## Chlamydomonas reinhardtii DIC1 Flagellar outer dynein arm intermediate chain 1 aka Cre12.g536550_4532.1

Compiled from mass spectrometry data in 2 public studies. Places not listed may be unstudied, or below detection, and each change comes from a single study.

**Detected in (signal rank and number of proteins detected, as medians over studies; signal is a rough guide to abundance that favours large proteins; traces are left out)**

cultured cells	rank 1500 of 2400 (2 studies, 1300 to 1700)

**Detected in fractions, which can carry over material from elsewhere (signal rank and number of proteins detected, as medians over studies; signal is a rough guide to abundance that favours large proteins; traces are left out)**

cilia	rank 48 of 940 (1 study)

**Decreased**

high light for 24 h vs normal light, in Chlamydomonas reinhardtii cells grown photoautotrophically in TP medium (strains CC-124, CC-125 and CC-4375 IFT46::YFP): 1.6× (n=12)